Metabolites identified in human stool swabs from American Gut Project volunteers

Stool was sampled by fecal swab from adult volunteers taking part in the American Gut Project, a large citizen-science survey of the human gut. The extracts were analysed by reverse-phase liquid chromatography with tandem mass spectrometry, and compounds were named by matching their fragment spectra to reference libraries. Stool contains molecules from the host, from gut microbes and from the diet.

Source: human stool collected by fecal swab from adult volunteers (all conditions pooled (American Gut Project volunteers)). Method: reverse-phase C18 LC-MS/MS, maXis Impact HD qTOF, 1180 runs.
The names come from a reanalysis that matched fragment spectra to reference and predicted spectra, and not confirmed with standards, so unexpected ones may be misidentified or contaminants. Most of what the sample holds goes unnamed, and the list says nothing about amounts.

  12-Ketolithocholic acid  found in 409 of 1180 runs
  Phenylalanine  found in 147 of 1180 runs
  Tyrosine  found in 143 of 1180 runs
  Tetrahydroharman-3-carboxylic acid  found in 124 of 1180 runs
  Piperine  found in 87 of 1180 runs
  Pantothenic acid  found in 76 of 1180 runs

The most frequently identified compound is 12-ketolithocholic acid, a secondary bile acid made when gut bacteria modify bile acids secreted by the liver. Several others come from food: piperine is the pungent alkaloid of black pepper, and tetrahydroharman-3-carboxylic acid is a tetrahydro-β-carboline found in many foods. The amino acids phenylalanine and tyrosine and the vitamin pantothenic acid are also among the identifications.